# Proteome of Methylosinus trichosporium OB3b cells grown without copper (wild-type, mmoD deletion and complemented strains) (1 to 249 of 2494)

Methylosinus trichosporium OB3b is an aerobic bacterium that lives on methane. It has two methane monooxygenases: a soluble form (sMMO) made only when copper is scarce, and a copper-dependent membrane form (pMMO). MmoD is encoded in the sMMO gene cluster, and this study examines its role in sMMO formation and in production of methanobactin, a copper-binding compound. Whole-cell lysates from wild-type, an mmoD deletion strain and the deletion strain complemented with mmoD, all grown in copper-free nitrate mineral salts medium, are considered here together.

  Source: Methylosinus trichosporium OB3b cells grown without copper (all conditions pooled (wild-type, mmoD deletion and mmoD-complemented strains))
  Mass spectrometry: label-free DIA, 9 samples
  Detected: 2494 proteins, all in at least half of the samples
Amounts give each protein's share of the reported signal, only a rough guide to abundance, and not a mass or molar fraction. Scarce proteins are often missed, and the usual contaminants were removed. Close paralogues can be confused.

  groL (Chaperonin GroEL) — 64000 ppm
  CQW49_14425 (PQQ-dependent dehydrogenase, methanol/ethanol family) — 54000 ppm
  CQW49_12480 (Methane monooxygenase component A alpha chain) — 28000 ppm
  CQW49_12475 (Methane monooxygenase) — 26000 ppm
  CQW49_07170 (TonB-dependent siderophore receptor) — 20000 ppm
  CQW49_12465 (Methane monooxygenase) — 18000 ppm
  CQW49_01225 (Methane monooxygenase/ammonia monooxygenase subunit B) — 15000 ppm
  atpD (ATP synthase subunit beta) — 15000 ppm
  groES (Co-chaperonin GroES) — 15000 ppm
  atpA (ATP synthase subunit alpha) — 12000 ppm
  fae (Formaldehyde-activating enzyme) — 11000 ppm
  glnA (Glutamine synthetase) — 9800 ppm
  CQW49_12235 (CoA ester lyase) — 9000 ppm
  CQW49_11720 (UDP-glucose 6-dehydrogenase) — 7800 ppm
  CQW49_12485 (60 kDa chaperonin) — 7800 ppm
  dnaK (Chaperone protein DnaK) — 7600 ppm
  tuf (Elongation factor Tu) — 6700 ppm
  CQW49_19010 (TonB-dependent receptor) — 6700 ppm
  ahpC (Alkyl hydroperoxide reductase C) — 5600 ppm
  CQW49_10865 (TonB-dependent receptor) — 5500 ppm
  fusA (Elongation factor G) — 5300 ppm
  CQW49_19310 (Nitrite reductase large subunit) — 4800 ppm
  CQW49_16625 (Formate dehydrogenase subunit alpha) — 4800 ppm
  pnp (Polyribonucleotide nucleotidyltransferase) — 4800 ppm
  bamA (Outer membrane protein assembly factor BamA) — 4700 ppm
  CQW49_02985 (TonB-dependent receptor) — 4700 ppm
  CQW49_12455 (Methane monooxygenase) — 4600 ppm
  CQW49_19325 (Alpha-amylase) — 4500 ppm
  glyA (Serine hydroxymethyltransferase) — 4400 ppm
  rpoB (DNA-directed RNA polymerase subunit beta) — 4400 ppm
  CQW49_12200 (Aminotransferase class V-fold PLP-dependent enzyme) — 4300 ppm
  rpoC (DNA-directed RNA polymerase subunit beta') — 4300 ppm
  rplE (50S ribosomal protein L5) — 4200 ppm
  CQW49_12720 (Parvulin-like PPIase) — 4100 ppm
  rpsD (30S ribosomal protein S4) — 3900 ppm
  tig (Trigger factor) — 3800 ppm
  CQW49_20230 (Electron transfer flavoprotein subunit beta/FixA family protein) — 3700 ppm
  htpG (Chaperone protein HtpG) — 3600 ppm
  CQW49_16325 (30S ribosomal protein S1) — 3300 ppm
  CQW49_17745 (Beta-ketoacyl-ACP reductase) — 3200 ppm
  CQW49_03420 (TonB-dependent siderophore receptor) — 3200 ppm
  CQW49_01610 (DNA-binding protein) — 3200 ppm
  CQW49_17715 (Cupredoxin domain-containing protein) — 3200 ppm
  gltA (Citrate synthase) — 3100 ppm
  rpsG (30S ribosomal protein S7) — 3000 ppm
  CQW49_01220 (Methane monooxygenase/ammonia monooxygenase subunit A) — 3000 ppm
  CQW49_12590 (Apolipoprotein acyltransferase) — 3000 ppm
  CQW49_19040 (Energy transducer TonB) — 3000 ppm
  CQW49_12470 (Methane monooxygenase regulatory protein B) — 3000 ppm
  fhs (Formate--tetrahydrofolate ligase) — 2900 ppm
  CQW49_05925 (Molybdenum storage protein subunit alpha) — 2900 ppm
  rpsF (30S ribosomal protein S6) — 2900 ppm
  CQW49_04875 (Nitrogen regulatory protein P-II) — 2900 ppm
  rpsB (30S ribosomal protein S2) — 2900 ppm
  CQW49_18630 (Acyl CoA:acetate/3-ketoacid CoA transferase) — 2800 ppm
  clpB (Chaperone protein ClpB) — 2700 ppm
  sucD (Succinate--CoA ligase) — 2700 ppm
  CQW49_03865 (Cytochrome-c peroxidase) — 2600 ppm
  CQW49_06015 (Glutathione peroxidase) — 2600 ppm
  CQW49_17750 (Acetyl-CoA C-acetyltransferase) — 2600 ppm
  CQW49_06050 (DUF4336 domain-containing protein) — 2500 ppm
  rplA (50S ribosomal protein L1) — 2400 ppm
  ppa (Inorganic pyrophosphatase) — 2400 ppm
  CQW49_16350 (Acyl-CoA dehydrogenase) — 2400 ppm
  ndk (Nucleoside diphosphate kinase) — 2300 ppm
  sucC (Succinate--CoA ligase) — 2300 ppm
  rplJ (50S ribosomal protein L10) — 2300 ppm
  acnA (Aconitate hydratase) — 2300 ppm
  CQW49_16630 (Formate dehydrogenase) — 2200 ppm
  CQW49_16295 (DUF2147 domain-containing protein) — 2200 ppm
  CQW49_02420 (TonB-dependent siderophore receptor) — 2200 ppm
  CQW49_04845 (methionine adenosyltransferase) — 2200 ppm
  CQW49_13415 (NYN domain-containing protein) — 2200 ppm
  ahcY (Adenosylhomocysteinase) — 2200 ppm
  nifA (Nif-specific regulatory protein) — 2200 ppm
  CQW49_09405 (Complex I NDUFA9 subunit family protein) — 2100 ppm
  CQW49_06340 (Rubrerythrin) — 2100 ppm
  CQW49_15500 (3-hydroxyacyl-CoA dehydrogenase) — 2100 ppm
  CQW49_08825 (Uncharacterized protein) — 2100 ppm
  rplS (50S ribosomal protein L19) — 2100 ppm
  CQW49_01245 (Copper chaperone PCu(A)C) — 2100 ppm
  CQW49_14480 (SRPBCC family protein) — 2000 ppm
  rplB (50S ribosomal protein L2) — 2000 ppm
  CQW49_20275 (Parvulin-like PPIase) — 2000 ppm
  CQW49_02655 (Glutamate synthase large subunit) — 2000 ppm
  CQW49_01205 (Cytochrome C peroxidase) — 2000 ppm
  CQW49_05320 (NADH-quinone oxidoreductase) — 2000 ppm
  rpsE (30S ribosomal protein S5) — 1900 ppm
  CQW49_13850 (Methylenetetrahydromethanopterin dehydrogenase) — 1900 ppm
  rplD (50S ribosomal protein L4) — 1900 ppm
  rplP (50S ribosomal protein L16) — 1900 ppm
  CQW49_05930 (Uridine kinase) — 1900 ppm
  CQW49_17490 (Class I SAM-dependent methyltransferase) — 1800 ppm
  CQW49_20805 (propionyl-CoA carboxylase) — 1800 ppm
  CQW49_16820 (TonB-dependent receptor) — 1800 ppm
  tsf (Elongation factor Ts) — 1800 ppm
  CQW49_16215 (CoA ester lyase) — 1700 ppm
  rpsC (30S ribosomal protein S3) — 1700 ppm
  CQW49_12205 (Glycerate dehydrogenase) — 1700 ppm
  atpG (ATP synthase gamma chain) — 1700 ppm
  CQW49_06025 (Oligoendopeptidase F) — 1700 ppm
  CQW49_14440 (Methanol dehydrogenase [cytochrome c] subunit 2) — 1700 ppm
  rplF (50S ribosomal protein L6) — 1700 ppm
  CQW49_21205 (Cytochrome c554) — 1700 ppm
  CQW49_06185 (Carboxypeptidase regulatory-like domain-containing protein) — 1700 ppm
  CQW49_12585 (Porin) — 1700 ppm
  rpsH (30S ribosomal protein S8) — 1600 ppm
  CQW49_01215 (Methane monooxygenase/ammonia monooxygenase subunit C) — 1600 ppm
  mch (Methenyltetrahydromethanopterin cyclohydrolase) — 1600 ppm
  clpP (ATP-dependent Clp protease proteolytic subunit) — 1600 ppm
  rpsJ (30S ribosomal protein S10) — 1600 ppm
  CQW49_01260 (Aminotransferase) — 1600 ppm
  rplQ (50S ribosomal protein L17) — 1600 ppm
  ilvC (Ketol-acid reductoisomerase (NADP(+))) — 1500 ppm
  rpoA (DNA-directed RNA polymerase subunit alpha) — 1500 ppm
  CQW49_20235 (Electron transfer flavoprotein subunit alpha) — 1500 ppm
  rplC (50S ribosomal protein L3) — 1500 ppm
  CQW49_11660 (OmpA family protein) — 1500 ppm
  lon (Lon protease) — 1500 ppm
  CQW49_20675 (Glutamine synthetase) — 1500 ppm
  gap (Glyceraldehyde-3-phosphate dehydrogenase) — 1500 ppm
  CQW49_03105 (Ferredoxin--NADP reductase) — 1500 ppm
  CQW49_02870 (TetR/AcrR family transcriptional regulator) — 1400 ppm
  rplO (50S ribosomal protein L15) — 1400 ppm
  CQW49_13080 (NAD(P)(+) transhydrogenase (Re/Si-specific) subunit alpha) — 1400 ppm
  rpsM (30S ribosomal protein S13) — 1400 ppm
  CQW49_15615 (PrkA family serine protein kinase) — 1400 ppm
  CQW49_19580 (S41 family peptidase) — 1400 ppm
  atpF (ATP synthase subunit b) — 1300 ppm
  CQW49_01485 (Peptidyl-prolyl cis-trans isomerase) — 1300 ppm
  CQW49_06975 (Glycosyl transferase family 1 domain-containing protein) — 1300 ppm
  eno (Enolase) — 1300 ppm
  cysK (cysteine synthase) — 1300 ppm
  rplK (50S ribosomal protein L11) — 1300 ppm
  pheT (Phenylalanine--tRNA ligase beta subunit) — 1300 ppm
  leuB (3-isopropylmalate dehydrogenase) — 1300 ppm
  secB (Protein-export protein SecB) — 1300 ppm
  CQW49_18395 (Fructose-1,6-bisphosphate aldolase) — 1300 ppm
  rplW (50S ribosomal protein L23) — 1300 ppm
  nusA (Transcription termination/antitermination protein NusA) — 1200 ppm
  rne (Ribonuclease E) — 1200 ppm
  secA (Protein translocase subunit SecA) — 1200 ppm
  moxJ (Methanol oxidation system protein MoxJ) — 1200 ppm
  CQW49_23045 (Glycosyl transferase family 1 domain-containing protein) — 1200 ppm
  CQW49_20150 (Protein meaA) — 1200 ppm
  CQW49_02720 (Periplasmic serine endoprotease DegP-like) — 1200 ppm
  fumC (Fumarate hydratase class II) — 1200 ppm
  CQW49_12830 (Heme biosynthesis protein HemY) — 1200 ppm
  CQW49_10810 (Succinate dehydrogenase flavoprotein subunit) — 1200 ppm
  clpX (ATP-dependent Clp protease ATP-binding subunit ClpX) — 1200 ppm
  dapA (4-hydroxy-tetrahydrodipicolinate synthase) — 1200 ppm
  mbnB (Methanobactin biosynthesis cassette protein MbnB) — 1200 ppm
  mbnC (Methanobactin biosynthesis cassette protein MbnC) — 1200 ppm
  CQW49_05325 (NADH-quinone oxidoreductase subunit F) — 1200 ppm
  pepA (Probable cytosol aminopeptidase) — 1100 ppm
  rplV (50S ribosomal protein L22) — 1100 ppm
  CQW49_16205 (Invasion associated locus B family protein) — 1100 ppm
  CQW49_07145 (Aminotransferase class I and II) — 1100 ppm
  CQW49_19215 (YXWGXW repeat-containing protein) — 1100 ppm
  CQW49_07140 (Metallo-mystery pair system four-Cys motif protein) — 1100 ppm
  rpsI (30S ribosomal protein S9) — 1100 ppm
  CQW49_10355 (Protein-L-isoaspartate O-methyltransferase) — 1100 ppm
  grxD (Glutaredoxin) — 1100 ppm
  infB (Translation initiation factor IF-2) — 1100 ppm
  CQW49_19460 (Aminopeptidase N) — 1100 ppm
  CQW49_10840 (phosphoserine transaminase) — 1100 ppm
  rplR (50S ribosomal protein L18) — 1100 ppm
  rpmE (50S ribosomal protein L31) — 1100 ppm
  CQW49_06750 (D-glycerate dehydrogenase) — 1100 ppm
  atpH (ATP synthase subunit delta) — 1100 ppm
  CQW49_04610 (Single-stranded DNA-binding protein) — 1100 ppm
  guaB (Inosine-5'-monophosphate dehydrogenase) — 1100 ppm
  nirD (Nitrite reductase (NAD(P)H) small subunit) — 1100 ppm
  CQW49_12145 (MucR family transcriptional regulator) — 1000 ppm
  CQW49_04605 (Uncharacterized protein) — 1000 ppm
  CQW49_18415 (Adenosine kinase) — 1000 ppm
  CQW49_18150 (Peptidase S8) — 1000 ppm
  trxA (Thioredoxin) — 1000 ppm
  CQW49_12245 (Glycerate kinase) — 1000 ppm
  coxB (Cytochrome c oxidase subunit 2) — 1000 ppm
  CQW49_04455 (OmpA-like domain-containing protein) — 1000 ppm
  ettA (Energy-dependent translational throttle protein EttA) — 1000 ppm
  rplI (50S ribosomal protein L9) — 1000 ppm
  CQW49_01280 (Superoxide dismutase) — 1000 ppm
  CQW49_21105 (Helicase) — 1000 ppm
  valS (Valine--tRNA ligase) — 1000 ppm
  CQW49_03825 (Formylmethanofuran dehydrogenase) — 1000 ppm
  rpsP (30S ribosomal protein S16) — 1000 ppm
  argG (Argininosuccinate synthase) — 990 ppm
  mdh (Malate dehydrogenase) — 990 ppm
  pyk (Pyruvate kinase) — 990 ppm
  CQW49_00655 (Disulfide bond formation protein DsbA) — 990 ppm
  rpsS (30S ribosomal protein S19) — 990 ppm
  nuoD (NADH-quinone oxidoreductase subunit D) — 990 ppm
  moxG (Cytochrome c-L) — 980 ppm
  aspS (Aspartate--tRNA(Asp/Asn) ligase) — 970 ppm
  CQW49_12400 (Alpha/beta hydrolase) — 970 ppm
  CQW49_16835 (Enoyl-[acyl-carrier-protein] reductase) — 960 ppm
  rplL (50S ribosomal protein L7/L12) — 960 ppm
  gltX (Glutamate--tRNA ligase) — 960 ppm
  CQW49_16085 (Acyl-CoA carboxylase subunit beta) — 960 ppm
  CQW49_16780 (Hyalin) — 930 ppm
  CQW49_23080 (Class I SAM-dependent methyltransferase) — 930 ppm
  CQW49_11425 (Aldehyde dehydrogenase) — 920 ppm
  CQW49_00060 (Cytochrome c1) — 920 ppm
  ileS (Isoleucine--tRNA ligase) — 920 ppm
  CQW49_10825 (Succinate dehydrogenase iron-sulfur subunit) — 920 ppm
  CQW49_11665 (HlyD family secretion protein) — 910 ppm
  CQW49_03860 (PepSY domain-containing protein) — 910 ppm
  rplM (50S ribosomal protein L13) — 910 ppm
  typA (50S ribosomal subunit assembly factor BipA) — 910 ppm
  CQW49_12150 (L,D-transpeptidase) — 910 ppm
  ilvD (Dihydroxy-acid dehydratase) — 900 ppm
  rplT (50S ribosomal protein L20) — 900 ppm
  bfr (Bacterioferritin) — 900 ppm
  ispG (4-hydroxy-3-methylbut-2-en-1-yl diphosphate synthase (flavodoxin)) — 870 ppm
  nuoC (NADH-quinone oxidoreductase subunit C) — 870 ppm
  pqqC (Pyrroloquinoline-quinone synthase) — 870 ppm
  CQW49_12635 (IMP dehydrogenase) — 860 ppm
  CQW49_16600 (UTP--glucose-1-phosphate uridylyltransferase) — 860 ppm
  CQW49_06575 (Tetratricopeptide repeat-like domain-containing protein) — 860 ppm
  CQW49_00320 (CbiA domain-containing protein) — 860 ppm
  rho (Transcription termination factor Rho) — 860 ppm
  CQW49_20240 (3-hydroxybutyryl-CoA dehydrogenase) — 850 ppm
  CQW49_14450 (MoxR family ATPase) — 840 ppm
  rplX (50S ribosomal protein L24) — 840 ppm
  CQW49_05975 (Electron transfer flavoprotein-ubiquinone oxidoreductase) — 830 ppm
  hisD (Histidinol dehydrogenase) — 820 ppm
  tkt (Transketolase) — 820 ppm
  CQW49_03685 (TonB-dependent receptor) — 820 ppm
  CQW49_23410 (TonB-dependent siderophore receptor) — 820 ppm
  CQW49_18210 (Probable transcriptional regulatory protein CQW49_18210) — 820 ppm
  CQW49_09275 (DNA-binding protein) — 800 ppm
  CQW49_06360 (Uncharacterized protein) — 800 ppm
  CQW49_15785 (SCO family protein) — 800 ppm
  gatB (Aspartyl/glutamyl-tRNA(Asn/Gln) amidotransferase subunit B) — 780 ppm
  CQW49_16310 (Circularly permuted type 2 ATP-grasp protein) — 780 ppm
  leuC (3-isopropylmalate dehydratase large subunit) — 780 ppm
  rpmD (50S ribosomal protein L30) — 780 ppm
  CQW49_12115 (Dihydrolipoyl dehydrogenase) — 780 ppm
  CQW49_03255 (TonB-dependent siderophore receptor) — 780 ppm
  ccrA (Crotonyl-CoA carboxylase/reductase) — 770 ppm
  CQW49_06755 (SH3b domain-containing protein) — 770 ppm
  sucA (2-oxoglutarate dehydrogenase E1 component) — 770 ppm
  clpA (ATP-dependent Clp protease ATP-binding subunit ClpA) — 770 ppm
  CQW49_17095 (Uncharacterized protein) — 770 ppm
  CQW49_12210 (Methylenetetrahydrofolate dehydrogenase) — 770 ppm
  CQW49_19545 (Beta sliding clamp) — 770 ppm
  CQW49_12285 (GTP-binding protein) — 760 ppm

The methane-oxidation pathway dominates the top of the list, with a PQQ-dependent methanol dehydrogenase, several soluble methane monooxygenase components, the pMMO B subunit and formaldehyde-activating enzyme all among the most abundant proteins. Several TonB-dependent receptors also rank high, consistent with uptake of metal-scavenging compounds under copper limitation. Because the mmoD deletion strain is reported to lack sMMO polypeptides, the abundance of sMMO components here is an average across strains that differ in this respect.